# Alpha-endosulfine (Ensa), Rattus norvegicus [P60841]

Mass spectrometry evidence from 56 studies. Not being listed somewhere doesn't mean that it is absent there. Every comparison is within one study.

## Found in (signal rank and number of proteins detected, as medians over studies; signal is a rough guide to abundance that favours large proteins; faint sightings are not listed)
  hippocampus — rank 660 of 4600 (8 studies, middle half 550 to 810)
  visual cortex — rank 480 of 1900 (1 study)
  medial prefrontal cortex — rank 760 of 4500 (1 study)
  nucleus accumbens — rank 980 of 5900 (2 studies, 920 to 1000)
  brain — rank 970 of 3100 (8 studies, middle half 840 to 1300)
  neocortex — rank 1000 of 3300 (1 study)
  lateral septum — rank 1300 of 3800 (1 study)
  spleen — rank 1100 of 2600 (1 study)
  cardiomyocytes — rank 1600 of 4700 (2 studies, 690 to 2500)
  medial amygdala — rank 1500 of 4500 (1 study)
  cerebellar white matter — rank 1700 of 4900 (1 study)
  heart — rank 1500 of 4000 (9 studies, middle half 1200 to 2000)
  lung — rank 1800 of 5100 (3 studies, 1600 to 3400)
  skeletal muscle — rank 1100 of 1700 (1 study)
  heart left ventricle — rank 1500 of 3400 (1 study)
  frontal cortex — rank 2000 of 5800 (2 studies, 820 to 3100)
  cortical neurons — rank 1600 of 3300 (2 studies, 1300 to 1800)
  INS-1 832/13 cells — rank 1600 of 3200 (1 study)
  PC12 cells — rank 1700 of 3600 (3 studies, 760 to 2200)
  cerebellum molecular layer — rank 2000 of 5100 (1 study)
  glomerulus — rank 2300 of 6200 (1 study)
  INS-1E cells — rank 3100 of 10000 (1 study)
  testis — rank 1700 of 3000 (2 studies)
  INS-1 cells — rank 2200 of 4600 (1 study)
  spinal cord — rank 2400 of 5500 (4 studies, 1700 to 2900)
  kidney tubules — rank 2700 of 5900 (1 study)
  left ventricle — rank 2700 of 5400 (1 study)
  submandibular gland — rank 2700 of 4700 (1 study)
  left atrium — rank 3000 of 5600 (1 study)
  bone marrow mesenchymal stromal cells — rank 3500 of 7300 (1 study)
  right atrium — rank 3100 of 5700 (1 study)
  right ventricle — rank 3000 of 5300 (1 study)
  neurointermediate lobe of pituitary — rank 3700 of 7400 (2 studies, 2700 to 4600)

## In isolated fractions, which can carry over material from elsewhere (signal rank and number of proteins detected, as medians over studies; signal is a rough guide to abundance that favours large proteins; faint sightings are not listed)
  INS-1E cells, cytoplasm — rank 900 of 6800 (1 study)
  frontal cortex, synaptosomes — rank 1100 of 6700 (1 study)

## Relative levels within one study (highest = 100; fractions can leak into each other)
  brain 100, skeletal muscle 29, spleen 24, heart 23, down to liver 3
  fractions of INS-1E cells: cytoplasm 100, whole 15

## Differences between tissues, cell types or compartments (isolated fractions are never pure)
  Rattus norvegicus; brain vs liver: 2.6× higher (n=3)
  femoral bone tissue of rats; defect callus with scaffold vs contralateral bone, diabetic rats, 21 days: 4.2× higher (n=4)
  Rattus norvegicus INS-1E cells; cytoplasm vs total lysate: 4.8× higher (n=3)
  Rattus norvegicus; liver vs brain: 34× lower (n=8, technical repeats)

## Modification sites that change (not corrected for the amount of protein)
  S109 phosphorylation (P60841): differentiated rat L6 myotubes; DNP vs untreated: 3.2× higher (n=4)
  S109 phosphorylation (P60841): differentiated rat L6 myotubes; TPA vs untreated: 2.2× higher (n=3)
  S109 phosphorylation (P60841): differentiated rat L6 myotubes; hyperosmotic stress vs untreated: 2.6× higher (n=3)